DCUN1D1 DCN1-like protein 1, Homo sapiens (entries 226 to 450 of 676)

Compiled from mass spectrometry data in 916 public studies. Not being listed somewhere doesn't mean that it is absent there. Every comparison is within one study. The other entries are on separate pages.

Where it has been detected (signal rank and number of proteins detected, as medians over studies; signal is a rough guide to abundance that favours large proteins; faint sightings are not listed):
- MAST109 cells; no. 2800 of 8700 (1 study)
- A549 cells (Homo sapiens with Human adenovirus C serotype 5); no. 2200 of 5600 (1 study)
- A431/CCKBR cells; no. 1800 of 3500 (1 study)
- A375R cells; no. 2300 of 5600 (1 study)
- GAMG cells; no. 2500 of 7000 (2 studies, 1800 to 3200)
- SQ20B cells; no. 1700 of 3200 (1 study)
- cerebral cortex; no. 2300 of 5600 (3 studies, 1800 to 3300)
- bronchial epithelial cells (Homo sapiens with Severe acute respiratory syndrome coronavirus 2); no. 2200 of 5400 (1 study)
- pancreatic stroma; no. 2200 of 5300 (1 study)
- BE(2)-C cells; no. 2200 of 5400 (2 studies, 1700 to 2700)
- A-498 cells; no. 2600 of 7400 (1 study)
- pancreatic islets; no. 2300 of 5800 (2 studies, 1600 to 3000)
- SH-SY5Y cells; no. 2600 of 7500 (13 studies, middle half 2100 to 3000)
- enteroids; no. 2400 of 6300 (1 study)
- NALM-6 cells; no. 2700 of 8100 (1 study)
- EGI-1 cells; no. 2300 of 5800 (1 study)
- AsPC-1 cells; no. 2200 of 5300 (2 studies, 1800 to 2600)
- diffuse intrinsic pontine glioma cells; no. 1900 of 3800 (1 study)
- 22Rv1 cells; no. 2400 of 6000 (4 studies, 1800 to 3600)
- cardiac organoids; no. 2200 of 5200 (2 studies, 2100 to 2300)
- T24 cells; no. 2300 of 5700 (3 studies, 1400 to 4600)
- synovial fibroblasts; no. 2000 of 4100 (2 studies, 1200 to 2800)
- UM-UC-3 cells; no. 2000 of 4100 (2 studies, 1400 to 2600)
- frontal lobe; no. 1700 of 3000 (1 study)
- intestinal epithelial cell monolayers; no. 2300 of 5500 (1 study)
- cartilage chondrocytes; no. 1700 of 3100 (1 study)
- differentiated neural progenitor cells; no. 2400 of 5900 (1 study)
- medulloblastoma tumor; no. 2800 of 8300 (1 study)
- pelvis bone marrow; no. 2300 of 5500 (1 study)
- HUVEC-CS cells; no. 2400 of 5900 (1 study)
- iPSC-derived neurons; no. 2500 of 6600 (5 studies, 1900 to 4600)
- A549 cells; no. 2600 of 6900 (21 studies, middle half 2300 to 3100)
- temporal cortex; no. 2100 of 4800 (2 studies, 1900 to 2400)
- liver; no. 2200 of 4900 (15 studies, middle half 1800 to 2600)
- MEG-01 cells; no. 2700 of 7300 (2 studies, 2400 to 2900)
- HepAD38 cells; no. 2100 of 4400 (1 study)
- SUM159PT cells; no. 2300 of 5600 (5 studies, 1200 to 3300)
- skeletal muscle; no. 1600 of 2700 (6 studies, 1100 to 2800)
- medulloblastoma; no. 2700 of 7700 (2 studies, 2700 to 2800)
- HT-29 cells; no. 2700 of 7500 (5 studies, 2000 to 4000)
- induced neurons; no. 2600 of 6700 (4 studies, 1600 to 3000)
- ovarian tumor; no. 2700 of 7300 (3 studies, 2500 to 2900)
- Patu-T cells; no. 1600 of 2800 (1 study)
- JSQ-3 cells; no. 1800 of 3300 (1 study)
- MUTZ-3 cells; no. 2000 of 4200 (1 study)
- bone marrow mesenchymal stem cells; no. 2600 of 7100 (1 study)
- HAP1 cells; no. 2700 of 7100 (7 studies, 2200 to 3700)
- mitral valve; no. 1700 of 3000 (1 study)
- A549 cells (Homo sapiens with Influenza A virus); no. 2600 of 7100 (4 studies, 2000 to 4500)
- skull; no. 2000 of 4200 (2 studies, 1800 to 2300)
- OV81.2 cells; no. 2700 of 7200 (1 study)
- HCT116 cells; no. 2400 of 5600 (28 studies, middle half 2100 to 2800)
- skin fibroblasts; no. 2300 of 5100 (4 studies, 1600 to 2500)
- Ewing sarcoma xenograft tumors (Homo sapiens with Mus musculus); no. 2400 of 5600 (1 study)
- vertebra bone marrow; no. 2300 of 5400 (1 study)
- iPSC-derived macrophages; no. 2100 of 4500 (4 studies, 2000 to 3100)
- HGEK-16 gingival keratinocytes (Homo sapiens with Aggregatibacter actinomycetemcomitans); no. 1800 of 3300 (1 study)
- SNU-387 cells; no. 2500 of 6300 (2 studies, 2000 to 3100)
- Huh7 cells (Homo sapiens with SARS coronavirus); no. 2500 of 6500 (1 study)
- PLB-985 cells; no. 2400 of 5900 (1 study)
- T-ALL cells; no. 2700 of 7500 (1 study)
- HPNE cells; no. 2200 of 4900 (1 study)
- EBC-1 cells; no. 2200 of 5000 (2 studies, 1400 to 3100)
- LX-2 cells; no. 2700 of 7300 (2 studies, 2400 to 3000)
- nasal epithelium ALI culture; no. 2100 of 4300 (1 study)
- Caco-2 cells; no. 2200 of 4900 (6 studies, 930 to 2800)
- bronchial epithelial cells; no. 2400 of 5500 (1 study)
- iPSC-derived neural cells; no. 2900 of 8300 (1 study)
- Huh7 cells; no. 2700 of 7300 (10 studies, middle half 2500 to 3400)
- A549 cells (Homo sapiens with Severe acute respiratory syndrome coronavirus 2); no. 2200 of 4500 (3 studies, 1900 to 3300)
- bone marrow mesenchymal stromal cells; no. 2500 of 5800 (1 study)
- NCI-H1650 cells; no. 1900 of 3300 (1 study)
- colon cancer cells; no. 2500 of 6100 (1 study)
- foreskin fibroblasts; no. 2700 of 7200 (1 study)
- LNCaP AI cells; no. 2600 of 6700 (1 study)
- RPMI-8226 cells; no. 2500 of 6200 (2 studies, 2400 to 2600)
- stem cell-derived cardiomyocyte aggregates; no. 2000 of 4000 (1 study)
- LP-1 cells; no. 2900 of 8100 (1 study)
- T-REx-293 cells; no. 2700 of 7100 (2 studies, 2300 to 3100)
- HFF-1 cells (Homo sapiens with Monkeypox virus); no. 1800 of 3000 (1 study)
- cerebral organoids; no. 2500 of 6100 (7 studies, 1900 to 3200)
- THP-1 cells; no. 2500 of 6100 (9 studies, middle half 2100 to 3500)
- intestinal organoid monolayers (Homo sapiens with microbial community); no. 2600 of 6300 (1 study)
- H4 neuroglioma cells; no. 1900 of 3500 (1 study)
- colon; no. 2400 of 5600 (2 studies, 2400 to 2500)
- cultured cancer cells; no. 3000 of 8300 (1 study)
- SIG-M5 cells; no. 2500 of 5800 (1 study)
- Panc 10.05 cells; no. 2400 of 5500 (1 study)
- Huh1 cells; no. 2500 of 5900 (2 studies)
- mesenchymal stem cells; no. 2800 of 7500 (1 study)
- trophoblast stem cells; no. 2400 of 5200 (2 studies, 1800 to 2900)
- SCaBER cells; no. 2400 of 5400 (1 study)
- SK-MEL-2 cells; no. 2600 of 6600 (1 study)
- AML cells; no. 2500 of 5800 (4 studies, 1400 to 2800)
- AML blasts; no. 2500 of 5800 (2 studies, 2300 to 2600)
- A549 cells (Homo sapiens with Simian adenovirus Y25 with Severe acute respiratory syndrome coronavirus 2); no. 2600 of 6400 (1 study)
- 1BR3-hTERT cells; no. 2800 of 7400 (1 study)
- HEK293 cells; no. 2700 of 6900 (32 studies, middle half 2100 to 3400)
- 1321N1 cells; no. 3400 of 11000 (1 study)
- Mono-Mac-6 cells; no. 2500 of 6000 (1 study)
- podocytes; no. 1600 of 2400 (1 study)
- RD cells (Homo sapiens with Enterovirus A71); no. 1700 of 2600 (1 study)
- peripheral blood leukocytes; no. 2100 of 4100 (1 study)
- middle temporal gyrus; no. 1900 of 3200 (1 study)
- BJ-5ta cells; no. 2600 of 6400 (1 study)
- sensorimotor cortex; no. 1900 of 3200 (1 study)
- RERF-LC-KJ cells; no. 1900 of 3300 (1 study)
- SW48 cells; no. 1900 of 3400 (1 study)
- Huh7 cells (Homo sapiens with Severe acute respiratory syndrome coronavirus 2); no. 2500 of 5900 (2 studies, 1900 to 3200)
- granulosa cells; no. 2400 of 5200 (2 studies, 2300 to 2500)
- nasal epithelium ALI culture (Homo sapiens with Severe acute respiratory syndrome coronavirus 2); no. 2200 of 4300 (1 study)
- HepG2 cells; no. 2700 of 6700 (17 studies, middle half 2300 to 3300)
- left ventricle; no. 2600 of 6200 (3 studies, 2500 to 3300)
- C-28/I2 cells; no. 2100 of 3800 (1 study)
- skeletal muscle myotubes; no. 2000 of 3600 (1 study)
- RPE1 cells; no. 2300 of 4600 (3 studies, 1900 to 3200)
- prostate tumor orthograft (Homo sapiens with Mus musculus); no. 1800 of 3000 (1 study)
- monocytes; no. 2000 of 3400 (2 studies, 1600 to 2300)
- RKO cells; no. 2700 of 6500 (6 studies, 1300 to 3400)
- Capan-2 cells; no. 2400 of 4900 (1 study)
- iPSC-derived myoblasts; no. 2500 of 5700 (1 study)
- urothelial cells; no. 2900 of 7500 (1 study)
- MOLT-4 cells; no. 2600 of 6100 (1 study)
- subcutaneous adipose tissue; no. 2300 of 4800 (2 studies, 1500 to 3200)
- HMEC-1 cells; no. 1900 of 3300 (1 study)
- cortical organoids; no. 2500 of 5500 (2 studies, 2400 to 2600)
- urothelial cells (Homo sapiens with BK polyomavirus); no. 2900 of 7500 (1 study)
- HFFF-TERT fibroblasts; no. 2800 of 6900 (2 studies, 1600 to 4000)
- glioblastoma cells; no. 2800 of 6800 (4 studies, 1700 to 4100)
- LOUCY cells; no. 2000 of 3600 (1 study)
- Caco-2 cells (Homo sapiens with Severe acute respiratory syndrome coronavirus 2); no. 2400 of 5100 (4 studies, 2300 to 2700)
- prostate; no. 1700 of 2500 (1 study)
- CD8+ CAR-T cells; no. 2700 of 6400 (1 study)
- U2OS cells; no. 2400 of 5200 (18 studies, middle half 1800 to 2800)
- liver spheroids; no. 2600 of 5900 (1 study)
- BT-549 cells; no. 2600 of 5900 (4 studies, 1900 to 3500)
- KM12 cells; no. 2800 of 6700 (1 study)
- meninges; no. 1700 of 2400 (1 study)
- patient-derived glioblastoma cells; no. 2200 of 4100 (1 study)
- neural stem cells; no. 3100 of 8400 (2 studies, 3000 to 3300)
- ChiPS4 cells; no. 2100 of 3900 (1 study)
- meibomian gland carcinoma cells; no. 2100 of 3800 (1 study)
- bone marrow stromal stem cells; no. 2100 of 3700 (1 study)
- K562 cells; no. 2700 of 6200 (19 studies, middle half 2200 to 3200)
- chronic lymphocytic leukemia cells; no. 2100 of 3600 (2 studies, 1700 to 2400)
- cerebellum; no. 2100 of 3700 (3 studies, 1700 to 2200)
- SCC61 cells; no. 2000 of 3300 (1 study)
- MOLM-13 cells; no. 3000 of 7600 (2 studies, 2500 to 3400)
- A1847 cells; no. 2300 of 4400 (1 study)
- gingival crevicular fluid (Homo sapiens with microbial community); no. 1700 of 2500 (1 study)
- RS4;11 cells; no. 2600 of 5800 (1 study)
- N/TERT keratinocytes; no. 2400 of 4700 (1 study)
- ML-2 cells; no. 2600 of 5800 (1 study)
- left atrium; no. 2500 of 5300 (1 study)
- VCaP cells; no. 2700 of 6300 (2 studies, 1900 to 3600)
- astrocytes; no. 2600 of 5600 (1 study)
- NCI-H838 cells; no. 1900 of 3100 (1 study)
- placenta; no. 1700 of 2500 (1 study)
- fibroblasts; no. 2900 of 7000 (4 studies, 2100 to 4800)
- astrocytes (Homo sapiens with Severe acute respiratory syndrome coronavirus 2); no. 2600 of 5600 (1 study)
- HGEK-16 gingival keratinocytes; no. 1900 of 3100 (1 study)
- temporal lobe; no. 2100 of 3800 (1 study)
- BxPC-3 cells; no. 2000 of 3400 (2 studies, 1900 to 2200)
- pancreatic tumor; no. 3200 of 8200 (2 studies, 3000 to 3300)
- iPS cells; no. 2200 of 3800 (4 studies, 1800 to 4000)
- CD8+ T cell clones; no. 1900 of 2800 (1 study)
- glioblastoma stem cells; no. 2000 of 3400 (1 study)
- HFFF-TERT fibroblasts (Homo sapiens with Vaccinia virus); no. 2900 of 6900 (2 studies, 1800 to 4000)
- lymphoblastoid cells; no. 2100 of 3600 (2 studies, 1800 to 2500)
- EA.hy926 cells; no. 3100 of 7900 (2 studies, 3000 to 3200)
- CD34+ hematopoietic stem/progenitor cells; no. 2900 of 7000 (1 study)
- blood neutrophils; no. 2200 of 4000 (7 studies, 1500 to 2400)
- induced pluripotent stem cells; no. 3100 of 7700 (15 studies, middle half 2200 to 3900)
- AC16 cells; no. 2800 of 6500 (2 studies, 2600 to 3000)
- AGS cells; no. 2600 of 5300 (3 studies, 1700 to 2700)
- HaCaT cells; no. 3000 of 7500 (4 studies, 2100 to 3500)
- neural progenitor cells; no. 3000 of 7300 (3 studies, 890 to 3700)
- cholangiocytes; no. 3000 of 7500 (1 study)
- colorectal tumor; no. 2800 of 6100 (3 studies, 2600 to 3200)
- anterior lens capsule; no. 2600 of 5500 (1 study)
- LS1034 cells; no. 3100 of 7900 (1 study)
- hippocampal graft (Homo sapiens with Mus musculus); no. 3100 of 7600 (1 study)
- WaGa cells (Homo sapiens with Merkel cell polyomavirus); no. 2300 of 4200 (1 study)
- DU145 cells; no. 2800 of 6200 (2 studies, 2600 to 3000)
- PeTa cells; no. 2100 of 3700 (1 study)
- stratum corneum; no. 2100 of 3500 (1 study)
- SK-MEL-239 cells; no. 2400 of 4700 (1 study)
- HSB-2 cells; no. 2100 of 3300 (1 study)
- tonsil; no. 2500 of 5000 (1 study)
- low-grade serous ovarian carcinoma cell lines; no. 2600 of 5500 (1 study)
- HL-60 cells; no. 2700 of 5700 (3 studies, 1800 to 2800)
- CaOV3 cells; no. 2500 of 5000 (1 study)
- SK-OV-3 cells; no. 2500 of 4800 (3 studies, 2300 to 2900)
- renal proximal tubular epithelial cells (Homo sapiens with BK polyomavirus); no. 3100 of 7500 (1 study)
- brain microvascular endothelial cells; no. 2900 of 6500 (2 studies, 2400 to 3300)
- SCC13 cells; no. 2400 of 4400 (1 study)
- nasal mucosa; no. 2300 of 4000 (1 study)
- astrocytes (Homo sapiens with Human immunodeficiency virus 1 with Severe acute respiratory syndrome coronavirus 2); no. 2700 of 5600 (1 study)
- LPS141 cells; no. 2900 of 6600 (1 study)
- bone marrow mesenchymal progenitor cells; no. 2100 of 3500 (1 study)
- primary hepatocytes; no. 2700 of 5400 (2 studies, 2300 to 3100)
- MelJuSo cells; no. 3000 of 6700 (1 study)
- synovial membrane; no. 3000 of 7000 (1 study)
- dental pulp stem cells; no. 2400 of 4400 (1 study)
- HEK293T cells; no. 2900 of 6300 (27 studies, middle half 2100 to 3600)
- olfactory bulb; no. 1900 of 2700 (1 study)
- SiHa cells (Homo sapiens with Human papillomavirus type 16); no. 2300 of 3900 (1 study)
- iPSC-derived retinal pigment epithelium; no. 3200 of 7600 (1 study)
- limbal epithelial stem cells; no. 2300 of 4100 (1 study)
- brain; no. 2600 of 4900 (4 studies, 2000 to 2900)
- DLD-1 cells; no. 2500 of 4600 (7 studies, 2100 to 3200)
- KBM-7 cells; no. 3200 of 7500 (1 study)
- mesangial cells; no. 3000 of 6800 (1 study)
- peripheral blood AML blasts; no. 2700 of 5500 (1 study)
- pluripotent stem cell-derived neurons; no. 2300 of 4100 (1 study)
- MEL202 R625G-DEG cells; no. 3300 of 7900 (1 study)
- coronary artery endothelial cells; no. 2500 of 4800 (1 study)
- entorhinal cortex; no. 2600 of 4800 (1 study)
- high-grade glioma; no. 2500 of 4600 (1 study)
- KG-1 cells; no. 2900 of 6000 (1 study)
- keratinocytes; no. 2300 of 4000 (5 studies, 1700 to 2400)
- OCI-AML5 cells; no. 2800 of 5900 (1 study)
- U937 cells; no. 2900 of 6100 (4 studies, 1200 to 3100)
- adrenal gland; no. 2900 of 6300 (1 study)
- placenta barrier model; no. 3100 of 7000 (1 study)